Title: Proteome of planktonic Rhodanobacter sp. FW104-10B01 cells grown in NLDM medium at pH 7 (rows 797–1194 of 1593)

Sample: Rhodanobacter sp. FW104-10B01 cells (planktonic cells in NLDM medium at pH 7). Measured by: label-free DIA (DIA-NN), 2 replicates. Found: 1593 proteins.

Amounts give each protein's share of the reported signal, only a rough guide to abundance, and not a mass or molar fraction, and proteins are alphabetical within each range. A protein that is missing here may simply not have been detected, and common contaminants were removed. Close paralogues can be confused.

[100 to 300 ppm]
• Bacterioferritin (bfr_1)
• Curved DNA-binding protein (cbpA_2)
• Cbb3-type cytochrome c oxidase subunit CcoP (ccoP)
• Catabolite control protein A (ccpA_1)
• Carbon storage regulator (csrA)
• 3'(2'),5'-bisphosphate nucleotidase CysQ (cysQ)
• Multidrug export protein EmrA (emrA_1)
• Exodeoxyribonuclease (exoA)
• hypothetical protein (FHOMJJCM_00240)
• hypothetical protein (FHOMJJCM_00322)
• putative HTH-type transcriptional regulator (FHOMJJCM_00363)
• hypothetical protein (FHOMJJCM_00575)
• hypothetical protein (FHOMJJCM_00732)
• hypothetical protein (FHOMJJCM_01066)
• hypothetical protein (FHOMJJCM_01155)
• hypothetical protein (FHOMJJCM_01174)
• hypothetical protein (FHOMJJCM_01238)
• hypothetical protein (FHOMJJCM_01324)
• hypothetical protein (FHOMJJCM_01438)
• hypothetical protein (FHOMJJCM_01860)
• hypothetical protein (FHOMJJCM_01909)
• RNA-binding protein (FHOMJJCM_01964)
• putative signaling protein (FHOMJJCM_01984)
• 8-oxoguanine deaminase (FHOMJJCM_02051)
• hypothetical protein (FHOMJJCM_02276)
• hypothetical protein (FHOMJJCM_02281)
• hypothetical protein (FHOMJJCM_02797)
• Aminoglycoside N(6')-acetyltransferase type 1 (FHOMJJCM_02803)
• hypothetical protein (FHOMJJCM_03093)
• putative CtpA-like serine protease (FHOMJJCM_03106)
• Toxin FitB (fitB)
• Signal recognition particle receptor FtsY (ftsY)
• Elongation factor G 1 (fusA_1)
• D-glycero-alpha-D-manno-heptose 7-phosphate kinase (hddA)
• HTH-type transcriptional regulator HexR (hexR)
• Antitoxin HigA (higA_2)
• Dihydroxy-acid dehydratase (ilvD)
• Branched-chain-amino-acid aminotransferase (ilvE_2)
• Isoquinoline 1-oxidoreductase subunit beta (iorB)
• Lipoyl synthase (lipA_1)
• Lipoprotein-releasing system transmembrane protein LolE (lolE)
• Lipopolysaccharide export system ATP-binding protein LptB (lptB)
• Lipid-A-disaccharide synthase (lpxB)
• Alpha-aminoadipate--LysW ligase LysX (lysX)
• Oligo-1,6-glucosidase (malL)
• Endolytic murein transglycosylase (mltG)
• UDP-N-acetylenolpyruvoylglucosamine reductase (murB)
• DNA mismatch repair protein MutS (mutS)
• 3-methyl-2-oxobutanoate hydroxymethyltransferase (panB)
• DNA polymerase I (polA_1)
• Holliday junction ATP-dependent DNA helicase RuvB (ruvB)
• Biosynthetic arginine decarboxylase (speA)
• Protease 4 (sppA)
• Succinate--CoA ligase (sucD)
• putative ATP-dependent transporter SufC (sufC)
• Sec-independent protein translocase protein TatA (tatA_2)
• Thymidine kinase (tdk)
• Thymidylate synthase (thyA)
• Sensor histidine kinase TmoS (tmoS)
• putative ABC transporter ATP-binding protein YknY (yknY_3)
• Aspartate-proton symporter (yveA)

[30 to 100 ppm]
• Malate synthase A (aceB)
• Acyl carrier protein AcpXL (acpXL)
• Methanol dehydrogenase activator (act)
• Alkyl hydroperoxide reductase AhpD (ahpD_2)
• Alkyl hydroperoxide reductase AhpD (ahpD_4)
• 2-aminomuconate deaminase (amnD)
• Anhydro-N-acetylmuramic acid kinase (anmK)
• Transcriptional activator protein Anr (anr_3)
• Peptidyl-tRNA hydrolase ArfB (arfB)
• N-acetyl-gamma-glutamyl-phosphate reductase (argC)
• Acetylornithine deacetylase (argE)
• Argininosuccinate lyase (argH)
• 3-dehydroquinate synthase (aroB)
• Chorismate synthase (aroC)
• 3-dehydroquinate dehydratase 1 (aroQ1)
• ATP synthase subunit a (atpB)
• Acetylxylan esterase (axeA1)
• NADPH-dependent reductase BacG (bacG)
• Beta-barrel assembly-enhancing protease (bepA_6)
• Adenosylmethionine-8-amino-7-oxononanoate aminotransferase (bioA)
• N-acetyl-alpha-D-glucosaminyl L-malate synthase (bshA_2)
• Carbamoyl-phosphate synthase small chain (carA)
• Cytochrome c4 (cc4_2)
• Cytidine deaminase (cdd)
• Colicin I receptor (cirA_5)
• Pantothenate kinase (coaA)
• Magnesium and cobalt efflux protein CorC (corC_2)
• Cell division coordinator CpoB (cpoB)
• Sensor protein CreC (creC)
• Cysteine synthase (cysK_2)
• Bifunctional enzyme CysN/CysC (cysNC)
• Diaminopimelate epimerase (dapF)
• ATP-dependent RNA helicase DbpA (dbpA)
• Cycloserine biosynthesis protein DcsG (dcsG)
• L-2,4-diaminobutyrate decarboxylase (ddc)
• Peptide deformylase (def_1)
• Peptide deformylase (def_2)
• HTH-type transcriptional regulator DmlR (dmlR_3)
• DNA polymerase III subunit alpha (dnaE)
• Chaperone protein DnaJ (dnaJ)
• Enoyl-CoA-hydratase (dpgD)
• Thiol:disulfide interchange protein DsbD (dsbD)
• 1-deoxy-D-xylulose 5-phosphate reductoisomerase (dxr)
• 1-deoxy-D-xylulose-5-phosphate synthase (dxs)
• putative GTP-binding protein EngB (engB)
• Type II secretion system protein E (epsE_2)
• Biopolymer transport protein ExbD (exbD_3)
• Biopolymer transport protein ExbD (exbD_4)
• Prolyl endopeptidase (f1pep1)
• 3-oxoacyl-[acyl-carrier-protein] reductase FabG (fabG_4)
• TDP-4-oxo-6-deoxy-alpha-D-glucose-3,4-oxoisomeras e (fdtA_1)
• hypothetical protein (FHOMJJCM_00030)
• hypothetical protein (FHOMJJCM_00034)
• hypothetical protein (FHOMJJCM_00046)
• hypothetical protein (FHOMJJCM_00157)
• hypothetical protein (FHOMJJCM_00170)
• hypothetical protein (FHOMJJCM_00231)
• hypothetical protein (FHOMJJCM_00233)
• hypothetical protein (FHOMJJCM_00278)
• hypothetical protein (FHOMJJCM_00279)
• hypothetical protein (FHOMJJCM_00289)
• hypothetical protein (FHOMJJCM_00331)
• hypothetical protein (FHOMJJCM_00366)
• Prolyl endopeptidase (FHOMJJCM_00369)
• hypothetical protein (FHOMJJCM_00432)
• hypothetical protein (FHOMJJCM_00433)
• hypothetical protein (FHOMJJCM_00436)
• hypothetical protein (FHOMJJCM_00455)
• hypothetical protein (FHOMJJCM_00457)
• hypothetical protein (FHOMJJCM_00513)
• hypothetical protein (FHOMJJCM_00535)
• hypothetical protein (FHOMJJCM_00553)
• hypothetical protein (FHOMJJCM_00555)
• Electron transfer flavoprotein-ubiquinone oxidoreductase (FHOMJJCM_00593)
• hypothetical protein (FHOMJJCM_00827)
• hypothetical protein (FHOMJJCM_00835)
• hypothetical protein (FHOMJJCM_00857)
• hypothetical protein (FHOMJJCM_00887)
• hypothetical protein (FHOMJJCM_00895)
• hypothetical protein (FHOMJJCM_00900)
• hypothetical protein (FHOMJJCM_00909)
• putative S-adenosylmethionine-dependent methyltransferase/MSMEI_2290 (FHOMJJCM_00917)
• hypothetical protein (FHOMJJCM_00934)
• putative acyl-CoA thioester hydrolase (FHOMJJCM_00956)
• hypothetical protein (FHOMJJCM_01010)
• Thermostable monoacylglycerol lipase (FHOMJJCM_01097)
• hypothetical protein (FHOMJJCM_01118)
• putative type I restriction enzymeP M protein (FHOMJJCM_01122)
• hypothetical protein (FHOMJJCM_01136)
• hypothetical protein (FHOMJJCM_01149)
• hypothetical protein (FHOMJJCM_01224)
• putative oxidoreductase (FHOMJJCM_01227)
• hypothetical protein (FHOMJJCM_01228)
• hypothetical protein (FHOMJJCM_01249)
• hypothetical protein (FHOMJJCM_01252)
• hypothetical protein (FHOMJJCM_01275)
• hypothetical protein (FHOMJJCM_01311)
• hypothetical protein (FHOMJJCM_01351)
• hypothetical protein (FHOMJJCM_01359)
• Purine nucleoside phosphoramidase (FHOMJJCM_01433)
• Acetyltransferase (FHOMJJCM_01493)
• hypothetical protein (FHOMJJCM_01567)
• hypothetical protein (FHOMJJCM_01601)
• hypothetical protein (FHOMJJCM_01626)
• hypothetical protein (FHOMJJCM_01674)
• hypothetical protein (FHOMJJCM_01804)
• N(4)-(Beta-N-acetylglucosaminyl)-L-asparaginase (FHOMJJCM_01896)
• Putative protein phosphatase 2C-type (FHOMJJCM_01929)
• hypothetical protein (FHOMJJCM_01965)
• Glutaryl-7-aminocephalosporanic-acid acylase (FHOMJJCM_01991)
• hypothetical protein (FHOMJJCM_02015)
• hypothetical protein (FHOMJJCM_02018)
• hypothetical protein (FHOMJJCM_02022)
• hypothetical protein (FHOMJJCM_02043)
• hypothetical protein (FHOMJJCM_02094)
• hypothetical protein (FHOMJJCM_02134)
• hypothetical protein (FHOMJJCM_02165)
• hypothetical protein (FHOMJJCM_02199)
• Putative quercetin 2,3-dioxygenase (FHOMJJCM_02336)
• Putative phospholipase A1 (FHOMJJCM_02346)
• hypothetical protein (FHOMJJCM_02356)
• hypothetical protein (FHOMJJCM_02357)
• hypothetical protein (FHOMJJCM_02371)
• hypothetical protein (FHOMJJCM_02374)
• hypothetical protein (FHOMJJCM_02384)
• hypothetical protein (FHOMJJCM_02427)
• Acetyltransferase Pat (FHOMJJCM_02477)
• hypothetical protein (FHOMJJCM_02498)
• PhoH-like protein (FHOMJJCM_02551)
• hypothetical protein (FHOMJJCM_02599)
• hypothetical protein (FHOMJJCM_02621)
• hypothetical protein (FHOMJJCM_02686)
• Beta-monoglucosyldiacylglycerol synthase (FHOMJJCM_02760)
• hypothetical protein (FHOMJJCM_02764)
• hypothetical protein (FHOMJJCM_02791)
• hypothetical protein (FHOMJJCM_02810)
• hypothetical protein (FHOMJJCM_02812)
• hypothetical protein (FHOMJJCM_02821)
• putative FAD-linked oxidoreductase (FHOMJJCM_02857)
• hypothetical protein (FHOMJJCM_02900)
• hypothetical protein (FHOMJJCM_02956)
• hypothetical protein (FHOMJJCM_02995)
• hypothetical protein (FHOMJJCM_03014)
• hypothetical protein (FHOMJJCM_03053)
• hypothetical protein (FHOMJJCM_03092)
• hypothetical protein (FHOMJJCM_03124)
• hypothetical protein (FHOMJJCM_03132)
• hypothetical protein (FHOMJJCM_03146)
• hypothetical protein (FHOMJJCM_03169)
• hypothetical protein (FHOMJJCM_03183)
• hypothetical protein (FHOMJJCM_03197)
• hypothetical protein (FHOMJJCM_03240)
• hypothetical protein (FHOMJJCM_03256)
• hypothetical protein (FHOMJJCM_03260)
• UDP-glucose 4-epimerase (FHOMJJCM_03278)
• putative glycosyltransferase (FHOMJJCM_03279)
• Bacterial leucyl aminopeptidase (FHOMJJCM_03290)
• hypothetical protein (FHOMJJCM_03317)
• hypothetical protein (FHOMJJCM_03332)
• hypothetical protein (FHOMJJCM_03431)
• hypothetical protein (FHOMJJCM_03514)
• Flagellar M-ring protein (fliF)
• Flagellar motor switch protein FliG (fliG)
• Methionyl-tRNA formyltransferase (fmt)
• GTP cyclohydrolase FolE2 (folE2)
• Ferredoxin--NADP reductase (fpr)
• Cell division ATP-binding protein FtsE (ftsE)
• ATP-dependent zinc metalloprotease FtsH 2 (ftsH2)
• Glycogen accumulation regulator GarA (garA)
• Globin-coupled histidine kinase (gchK_1)
• Glucokinase (glk_2)
• Bifunctional glutamine synthetase adenylyltransferase/adenylyl-removing enzyme (glnE)
• Glycerol-3-phosphate regulon repressor (glpR)
• N-acetyl-alpha-D-glucosaminyl-diphospho-ditrans,o ctacis-undecaprenol 4-epimerase (gnu)
• L-glyceraldehyde 3-phosphate reductase (gpr_1)
• GMP synthase [glutamine-hydrolyzing] (guaA_2)
• Lipoprotein E (hel)
• Oxygen-dependent coproporphyrinogen-III oxidase (hemF)
• Ferrochelatase (hemH_2)
• High frequency lysogenization protein HflD (hflD)
• hflX
• DNA polymerase III subunit delta (holA)
• DNA polymerase III subunit chi (holC)
• Heat-inducible transcription repressor HrcA (hrcA)
• Type I restriction enzyme EcoKI M protein (hsdM)
• Type-1 restriction enzyme R protein (hsdR_1)
• Imidazolonepropionase (hutI_3)
• Imidazolonepropionase (hutI_5)
• Iron-binding protein IscA (iscA)
• 4-hydroxy-3-methylbut-2-enyl diphosphate reductase (ispH)
• 3-deoxy-manno-octulosonate cytidylyltransferase (kdsB)
• 3-deoxy-D-manno-octulosonate 8-phosphate phosphatase KdsC (kdsC)
• Glutathione-regulated potassium-efflux system protein KefC (kefC)
• Kynurenine 3-monooxygenase (kmo)
• 3-isopropylmalate dehydrogenase (leuB)
• DNA ligase (ligA)
• Lipase 1 (lip1)
• Octanoyltransferase (lipB)
• Octanoyltransferase LipM (lipM)
• UDP-3-O-acylglucosamine N-acyltransferase (lpxD)
• Lipoteichoic acid synthase 1 (ltaS1_1)
• Macrolide export ATP-binding/permease protein MacB (macB_13)
• Methionine aminopeptidase (map)
• Multidrug resistance protein MdtB (mdtB)
• Methionine synthase (metH_2)
• Transcription-repair-coupling factor (mfd)
• Septum site-determining protein MinC (minC)
• Peptidyl-prolyl cis-trans isomerase Mip (mip_2)
• Membrane-bound lytic murein transglycosylase B (mltB)
• Membrane-bound lytic murein transglycosylase D (mltD_1)
• Cyclic pyranopterin monophosphate synthase 2 (moaC2)
• Molybdopterin molybdenumtransferase (moeA)
• Lipid A export ATP-binding/permease protein MsbA (msbA_3)
• Large-conductance mechanosensitive channel (mscL)
• Miniconductance mechanosensitive channel MscM (mscM)
• Free methionine-R-sulfoxide reductase (msrC)
• Methylthioribose-1-phosphate isomerase (mtnA)
• UDP-N-acetylglucosamine 1-carboxyvinyltransferase (murA)
• UDP-N-acetylmuramate--L-alanine ligase (murC)
• UDP-N-acetylmuramoylalanine--D-glutamate ligase (murD)
• UDP-N-acetylmuramoyl-tripeptide--D-alanyl-D-alani ne ligase (murF)
• UDP-N-acetylglucosamine--N-acetylmuramyl-(pentape ptide) pyrophosphoryl-undecaprenol N-acetylglucosamine transferase (murG)
• Glutamine-dependent NAD(+) synthetase (nadE)
• Fumarylpyruvate hydrolase (nagK)
• Maleylpyruvate isomerase (nagL)
• Nitrate reductase molybdenum cofactor assembly chaperone NarJ (narJ)
• ABC transporter permease protein NatB (natB)
• 3-hydroxyanthranilate 3,4-dioxygenase (nbaC_2)
• N-substituted formamide deformylase (nfdA)
• Fe/S biogenesis protein NfuA (nfuA)
• Murein hydrolase activator NlpD (nlpD)
• Bifunctional NAD(P)H-hydrate repair enzyme Nnr (nnr)
• NADH pyrophosphatase (nudC)
• ADP compounds hydrolase NudE (nudE)
• NADH-quinone oxidoreductase subunit I (nuoI)
• NADH-quinone oxidoreductase subunit J (nuoJ)
• Outer membrane protein OprM (oprM)
• Oligoribonuclease (orn)
• Type-2 restriction enzyme PaeR7I (paeR7IR)
• Pantothenate synthetase (panC)
• Aspartate 1-decarboxylase (panD)
• Penicillin-binding protein 4* (pbpE_1)
• 4-hydroxythreonine-4-phosphate dehydrogenase (pdxA)
• Pyridoxine 5'-phosphate synthase (pdxJ)
• Poly-beta-1,6-N-acetyl-D-glucosamine synthase (pgaC)
• Acetoacetyl-CoA reductase (phaB_1)
• Poly(3-hydroxyalkanoate) polymerase subunit PhaC (phaC)
• Nicotinate phosphoribosyltransferase 2 (pncB2)
• Nicotinamide-nucleotide amidohydrolase PncC (pncC)
• NAD(P) transhydrogenase subunit beta (pntB)
• Exopolyphosphatase (ppx)
• Peptide chain release factor RF2 (prfB)
• Proline/betaine transporter (proP_1)
• Phenylserine dehydratase (psdht)
• Phosphatidylserine decarboxylase proenzyme (psd_1)
• Peptidyl-tRNA hydrolase (pth)
• Dihydroorotate dehydrogenase (quinone) (pyrD)
• Sensor protein QseC (qseC_2)
• S-adenosylmethionine:tRNA ribosyltransferase-isomerase (queA)
• putative amino-acid racemase (racX)
• RNase adapter protein RapZ (rapZ)
• Ribokinase (rbsK)
• Response regulator rcp1 (rcp1)
• Flavin-dependent tryptophan halogenase RebH (rebH)
• DNA repair protein RecN (recN)
• Recombination protein RecR (recR)
• Thiol-disulfide oxidoreductase ResA (resA_3)
• Thiol-disulfide oxidoreductase ResA (resA_4)
• dTDP-glucose 4,6-dehydratase 2 (rffG)
• ATP-dependent RNA helicase RhlE (rhlE)
• Riboflavin biosynthesis protein RibD (ribD)
• Riboflavin synthase (ribE)
• Pyrimidine-specific ribonucleoside hydrolase RihA (rihA)
• Ribosomal protein S6--L-glutamate ligase (rimK)
• Ribosomal RNA large subunit methyltransferase E (rlmE)
• Ribosomal RNA large subunit methyltransferase K/L (rlmL)
• Dual-specificity RNA methyltransferase RlmN (rlmN)
• Ribosomal large subunit pseudouridine synthase C (rluC)
• dTDP-4-dehydrorhamnose reductase (rmlD)
• Ribonuclease D (rnd)
• Ribonuclease G (rng)
• Ribonuclease R (rnr_2)
• 50S ribosomal protein L16 3-hydroxylase (roxA)
• Ribonuclease PH (rph)
• ECF RNA polymerase sigma factor RpoE (rpoE_4)
• Regulator of sigma-E protease RseP (rseP)
• Ribosomal RNA small subunit methyltransferase A (rsmA_2)
• Ribosomal RNA small subunit methyltransferase E (rsmE)
• Ribosomal RNA small subunit methyltransferase G (rsmG)
• Ribosomal RNA small subunit methyltransferase H (rsmH)
• Holliday junction ATP-dependent DNA helicase RuvA (ruvA)
• putative siderophore biosynthesis protein SbnA (sbnA)
• Succinate dehydrogenase cytochrome b556 subunit (sdhC)
• Protein translocase subunit SecE (secE)
• Soluble lytic murein transglycosylase (slt_1)
• Transcriptional regulator SlyA (slyA)
• Chromosome partition protein Smc (smc_3)
• SsrA-binding protein (smpB)
• S-adenosylmethionine decarboxylase proenzyme (speD)
• Guanosine-3',5'-bis(diphosphate) 3'-pyrophosphohydrolase (spoT)
• Putative thiosulfate sulfurtransferase SseB (sseB)
• FeS cluster assembly protein SufD (sufD)
• Cysteine desulfuration protein SufE (sufE)
• Queuine tRNA-ribosyltransferase (tgt)
• Thiamine-phosphate synthase (thiE)
• Threonine synthase (thrC)
• Thiopurine S-methyltransferase (tpm)
• Methyl-accepting chemotaxis protein III (trg_1)
• tRNA (guanine-N(7)-)-methyltransferase (trmB)
• tRNA pseudouridine synthase D (truD)
• Thioredoxin 2 (trxC)
• tRNA threonylcarbamoyladenosine biosynthesis protein TsaB (tsaB)
• putative protein kinase UbiB (ubiB)
• Ubiquinone/menaquinone biosynthesis C-methyltransferase UbiE (ubiE_3)
• Ubiquinone biosynthesis O-methyltransferase (ubiG_4)
• Transcriptional regulatory protein UhpA (uhpA)
• Ditrans,polycis-undecaprenyl-diphosphate synthase ((2E,6E)-farnesyl-diphosphate specific) (uppS)
• ABC transporter ATP-binding protein uup (uup)
• UvrABC system protein B (uvrB)
• DNA helicase II (uvrD)
• tRNA(fMet)-specific endonuclease VapC (vapC)
• UDP-N-acetylglucosamine 4-epimerase (wbgU_1)
• UDP-N-acetyl-D-glucosamine 6-dehydrogenase (wbpA_1)
• UDP-N-acetyl-D-glucosamine 6-dehydrogenase (wbpA_2)
• Exodeoxyribonuclease 7 small subunit (xseB)
• Inner membrane protein YbjJ (ybjJ)
• Protein YceI (yceI_2)
• Putative NAD(P)H nitroreductase YdjA (ydjA)
• Disulfide-bond oxidoreductase YfcG (yfcG_2)
• tRNA-modifying protein YgfZ (ygfZ)
• General stress protein 69 (yhdN_1)
• putative GST-like protein YibF (yibF)
• putative acyltransferase YihG (yihG)
• Inner membrane protein YohC (yohC)
• putative HTH-type transcriptional regulator YtcD (ytcD_2)
• putative quorum-quenching lactonase YtnP (ytnP)
• ABC transporter ATP-binding protein YtrB (ytrB)